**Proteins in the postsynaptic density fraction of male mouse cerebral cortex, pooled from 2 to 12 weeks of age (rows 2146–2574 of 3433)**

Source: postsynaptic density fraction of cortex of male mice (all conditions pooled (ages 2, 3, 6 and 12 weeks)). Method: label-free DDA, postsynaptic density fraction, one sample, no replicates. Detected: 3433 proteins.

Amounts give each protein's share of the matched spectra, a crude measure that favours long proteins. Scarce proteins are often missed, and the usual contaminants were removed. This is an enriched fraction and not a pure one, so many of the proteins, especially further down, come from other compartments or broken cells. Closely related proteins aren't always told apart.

rank	gene or accession	abundance (ppm)
2146	167234372	64
2147	12836469	64
2148	10181166	64
2149	7242197	64
2150	148668579	64
2151	9625023	64
2152	568952726	64
2153	122937361	64
2154	356995848	64
2155	254281331	64
2156	19263322	64
2157	156713423	64
2158	21619320	64
2159	115298670	64
2160	226693333	64
2161	21312800	60
2162	58037137	60
2163	30725780	60
2164	19527144	60
2165	1039774205	60
2166	569000227	60
2167	167234392	60
2168	569008086	60
2169	6678035	60
2170	26350839	60
2171	12834195	60
2172	568998280	60
2173	14714615	60
2174	568950903	60
2175	568939230	60
2176	568906052	60
2177	251823786	60
2178	148703516	60
2179	148695946	60
2180	148667066	60
2181	148665014	60
2182	15214774	60
2183	21313024	60
2184	23956152	60
2185	262118273	60
2186	283837767	60
2187	295424137	60
2188	568976002	60
2189	74221141	60
2190	12857304	60
2191	31543026	60
2192	124001582	60
2193	148664759	60
2194	13384658	60
2195	12839092	60
2196	1246787	60
2197	1033647859	60
2198	568991307	60
2199	6679233	60
2200	74205490	60
2201	148747467	60
2202	15489103	60
2203	153791843	60
2204	1845579	60
2205	25140581	60
2206	254588052	60
2207	28972037	60
2208	40254254	60
2209	755506618	60
2210	148696217	60
2211	113930737	60
2212	7305201	60
2213	755499239	60
2214	6678349	60
2215	254281222	60
2216	21312758	60
2217	18204125	60
2218	12841560	60
2219	18017590	60
2220	16905129	60
2221	15029763	60
2222	28972035	60
2223	171460910	60
2224	148687001	60
2225	148683910	60
2226	568964356	60
2227	244793002	56
2228	152002336	56
2229	148704645	56
2230	17863988	56
2231	329299035	56
2232	188219544	56
2233	13470090	56
2234	148668397	56
2235	568955576	56
2236	568995287	56
2237	568938907	56
2238	236463861	56
2239	148671544	56
2240	123314452	56
2241	120537280	56
2242	23271467	56
2243	8567358	56
2244	20137771	56
2245	33239431	56
2246	49117530	56
2247	568945295	56
2248	6677877	56
2249	7304969	56
2250	755547502	56
2251	755550818	56
2252	9790225	56
2253	755530462	56
2254	74198630	56
2255	51773475	56
2256	10185723	56
2257	755521196	56
2258	68215970	56
2259	282721029	56
2260	13097375	56
2261	755542850	56
2262	1912314	56
2263	6753198	56
2264	30794432	56
2265	56090141	56
2266	755551954	56
2267	18079341	56
2268	755509275	56
2269	41281720	56
2270	293794	56
2271	283945600	56
2272	941355852	56
2273	67846113	56
2274	568920663	56
2275	2626980	56
2276	26346549	56
2277	118582292	56
2278	1184161	56
2279	13385560	56
2280	568921544	56
2281	10720280	56
2282	28972830	56
2283	1039742895	56
2284	148687255	56
2285	21313162	56
2286	26336034	52
2287	26353102	52
2288	568954042	52
2289	148671484	52
2290	568928638	52
2291	569004475	52
2292	10863157	52
2293	12963569	52
2294	139948568	52
2295	197333710	52
2296	224809594	52
2297	755520127	52
2298	14250196	52
2299	170295844	52
2300	23956084	52
2301	568914979	52
2302	21426883	52
2303	26328771	52
2304	329130371	52
2305	6680720	52
2306	26353100	52
2307	10946936	52
2308	11612657	52
2309	55741460	52
2310	13384844	52
2311	17978260	52
2312	21536256	52
2313	6755210	52
2314	6753530	52
2315	12805339	52
2316	6680618	52
2317	26346961	52
2318	6755364	52
2319	12833728	52
2320	26352311	52
2321	1039741611	52
2322	363989837	52
2323	148693608	52
2324	15489222	52
2325	1129118	52
2326	26329665	52
2327	264681550	52
2328	56744242	52
2329	568908829	52
2330	74197965	52
2331	119433657	52
2332	16975510	52
2333	13841	52
2334	124487205	52
2335	13591860	48
2336	148674567	48
2337	161484650	48
2338	2143482	48
2339	26345390	48
2340	33243954	48
2341	33468999	48
2342	568908785	48
2343	568912862	48
2344	148277640	48
2345	568949334	48
2346	147647674	48
2347	10946800	48
2348	187957118	48
2349	257467675	48
2350	568950016	48
2351	568958761	48
2352	58037519	48
2353	74151816	48
2354	147903609	48
2355	22477515	48
2356	29244340	48
2357	147904547	48
2358	13385196	48
2359	13324684	48
2360	12847703	48
2361	12846524	48
2362	148666746	48
2363	568913204	48
2364	160420333	48
2365	167234386	48
2366	24116279	48
2367	9055370	48
2368	939699106	48
2369	9790115	48
2370	410812207	48
2371	54261813	48
2372	7305577	48
2373	568958775	48
2374	755565726	48
2375	14318640	48
2376	568922524	48
2377	6754696	48
2378	124486650	48
2379	12832971	48
2380	134053913	48
2381	148690000	48
2382	148690023	48
2383	20379605	48
2384	22507341	48
2385	568988039	48
2386	568994562	48
2387	6678437	48
2388	23346547	48
2389	23956266	48
2390	244789999	48
2391	28202007	48
2392	30841008	48
2393	33563288	48
2394	568960675	48
2395	568966456	48
2396	74181576	48
2397	1039792277	48
2398	229597183	48
2399	83649737	48
2400	549806752	48
2401	109734469	48
2402	12963603	48
2403	13385578	48
2404	9910302	48
2405	23346437	48
2406	568960988	48
2407	6679647	48
2408	894216294	48
2409	873090752	48
2410	148688632	48
2411	124487439	48
2412	85701756	48
2413	568986650	48
2414	594542497	48
2415	219519541	48
2416	12842535	48
2417	124486662	48
2418	11342591	48
2419	568989101	48
2420	1039776046	44
2421	124487003	44
2422	118200730	44
2423	1039796941	44
2424	6754006	44
2425	38303987	44
2426	1039727374	44
2427	28972582	44
2428	34368584	44
2429	27229022	44
2430	13385888	44
2431	568932664	44
2432	568958990	44
2433	6755578	44
2434	568910764	44
2435	37359786	44
2436	12837563	44
2437	568960216	44
2438	74178244	44
2439	568966837	44
2440	116517301	44
2441	148704346	44
2442	26350029	44
2443	26354779	44
2444	17505220	44
2445	226823214	44
2446	1039779567	44
2447	10946942	44
2448	12833012	44
2449	13277394	44
2450	148667641	44
2451	21489969	44
2452	148674121	44
2453	227116360	44
2454	33585846	44
2455	148672194	44
2456	2500905	44
2457	119120859	44
2458	148700264	44
2459	56606025	44
2460	26345420	44
2461	304307781	44
2462	569007686	44
2463	577861016	44
2464	1209683	44
2465	30039651	44
2466	342307099	44
2467	63999319	44
2468	755492299	44
2469	74179167	44
2470	7305579	44
2471	6678133	44
2472	568991695	44
2473	568971280	44
2474	568912820	44
2475	56744247	44
2476	46877048	44
2477	30519931	44
2478	27502349	44
2479	6755566	44
2480	148669961	44
2481	28972564	44
2482	21624137	44
2483	60360530	44
2484	12832758	44
2485	1037241539	44
2486	114326466	44
2487	12853443	44
2488	12858683	44
2489	12862166	44
2490	148666385	44
2491	148670458	44
2492	148673176	44
2493	148703716	44
2494	187956543	44
2495	22203763	44
2496	74201613	44
2497	26348757	44
2498	32401429	44
2499	23273683	44
2500	255918147	44
2501	28077021	44
2502	568936214	44
2503	569003057	44
2504	60360124	44
2505	13384734	40
2506	148667107	40
2507	60360344	40
2508	110625730	40
2509	114152892	40
2510	13385484	40
2511	13385288	40
2512	569000078	40
2513	148679011	40
2514	148699271	40
2515	158533976	40
2516	1617402	40
2517	21426847	40
2518	164664512	40
2519	148683476	40
2520	70608131	40
2521	148676589	40
2522	148667367	40
2523	148666026	40
2524	12850583	40
2525	12833659	40
2526	124487283	40
2527	568977656	40
2528	568940043	40
2529	148704701	40
2530	568958490	40
2531	74204169	40
2532	150010629	40
2533	161016826	40
2534	29893569	40
2535	6755442	40
2536	755502295	40
2537	148696168	40
2538	37574070	40
2539	148687623	40
2540	13384730	40
2541	12852446	40
2542	13436035	40
2543	148665153	40
2544	148693434	40
2545	156231054	40
2546	159163110	40
2547	181336814	40
2548	194272146	40
2549	257153448	40
2550	2832298	40
2551	312433993	40
2552	6752944	40
2553	6755925	40
2554	9790267	40
2555	41282015	40
2556	50510613	40
2557	10048462	40
2558	12850405	40
2559	12845562	40
2560	1039775469	40
2561	19527036	40
2562	148667957	40
2563	125347788	40
2564	148672589	40
2565	148704074	40
2566	20988692	40
2567	60360374	40
2568	148677228	40
2569	21312960	40
2570	1039764197	40
2571	148696569	40
2572	117553625	40
2573	148682801	40
2574	568973031	40